Title: LACS2 Long chain acyl-CoA synthetase 2 in Arabidopsis thaliana

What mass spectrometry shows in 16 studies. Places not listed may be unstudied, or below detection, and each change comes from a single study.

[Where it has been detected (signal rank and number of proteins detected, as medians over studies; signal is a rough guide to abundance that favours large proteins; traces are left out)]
  leaf epidermis: rank 1200 of 3700 (1 study)
  embryo: rank 1100 of 1900 (1 study)
  leaf epidermis (Arabidopsis thaliana with Fusarium graminearum): rank 1500 of 3600 (1 study)
  seedling: rank 2400 of 5000 (7 studies, 1500 to 3200)
  shoot: rank 2700 of 4400 (3 studies, 1700 to 3200)
  root: rank 3500 of 6200 (4 studies, 1300 to 5200)
  whole plant: rank 7100 of 10000 (1 study)

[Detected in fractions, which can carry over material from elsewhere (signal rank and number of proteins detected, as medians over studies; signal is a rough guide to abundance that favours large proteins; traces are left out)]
  leaf, membranes: rank 320 of 1500 (1 study)

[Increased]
  proUBQ10::sfGFP-MfnG (OMY-producing) vs wild type — roots of 14-day-old Arabidopsis thaliana seedlings grown on MS Gelzan plates — 1.6x (n=3)

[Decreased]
  nitrogen starvation vs control with nitrogen, in atg7 knockout — Arabidopsis thaliana plants — 1.9x (n=4)

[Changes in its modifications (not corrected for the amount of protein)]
  K73 ubiquitination (K-ε-GG) (Q9XIA9): dexamethasone (10 µM, 6 h, VND7 induction) vs mock, in VND7-VP16-GR line — 10-day-old Arabidopsis thaliana seedlings — 1.7x lower (n=4)